Title: DNA replication licensing factor mcm5-A (mcm5-a), Xenopus laevis

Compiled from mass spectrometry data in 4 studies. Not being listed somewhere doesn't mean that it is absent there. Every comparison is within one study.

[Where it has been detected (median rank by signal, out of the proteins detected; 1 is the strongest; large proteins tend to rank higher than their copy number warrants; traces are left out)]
  oocytes | rank 450 of 5100 (1 study)

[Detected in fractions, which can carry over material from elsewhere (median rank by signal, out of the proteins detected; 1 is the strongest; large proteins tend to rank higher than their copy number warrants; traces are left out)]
  egg extract, chromatin | rank 14 of 460 (1 study)

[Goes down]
  Xenopus laevis A6-MCI kidney epithelial cells (inducible Multicilin); dexamethasone (48 h) vs not induced: 1.9-fold (n=3)
  Xenopus laevis A6-MCI kidney epithelial cells (inducible Multicilin); dexamethasone (72 h) vs not induced: 2.2-fold (n=3)

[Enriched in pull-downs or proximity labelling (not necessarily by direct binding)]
  DNA-bead pull-downs from Xenopus laevis egg extract; DNA beads vs control: 270-fold (n=4)

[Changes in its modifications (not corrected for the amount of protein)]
  S548 phosphorylation (P55862): progesterone-matured Xenopus laevis oocytes injected with HA-TRIM21 mRNA; Gwl depletion vs control antibody, at germinal vesicle breakdown: 20-fold lower (n=5)
  S548 phosphorylation (P55862): progesterone-matured Xenopus laevis oocytes injected with HA-TRIM21 mRNA; Gwl depletion vs control antibody, 4 h after germinal vesicle breakdown: 27-fold lower (n=5)
  S549 phosphorylation (P55862): progesterone-matured Xenopus laevis oocytes injected with HA-TRIM21 mRNA; Gwl depletion vs control antibody, at germinal vesicle breakdown: quantified only in control GVBD (n=5)
  S549 phosphorylation (P55862): progesterone-matured Xenopus laevis oocytes injected with HA-TRIM21 mRNA; Gwl depletion vs control antibody, 4 h after germinal vesicle breakdown: quantified only in control GVBD+4h (n=5)
  S550 phosphorylation (P55862): progesterone-matured Xenopus laevis oocytes injected with HA-TRIM21 mRNA; Gwl depletion vs control antibody, at germinal vesicle breakdown: 64-fold lower (n=5)
  S550 phosphorylation (P55862): progesterone-matured Xenopus laevis oocytes injected with HA-TRIM21 mRNA; Gwl depletion vs control antibody, 4 h after germinal vesicle breakdown: 140-fold lower (n=5)
  T546 phosphorylation (P55862): progesterone-matured Xenopus laevis oocytes injected with HA-TRIM21 mRNA; Gwl depletion vs control antibody, at germinal vesicle breakdown: 10-fold lower (n=5)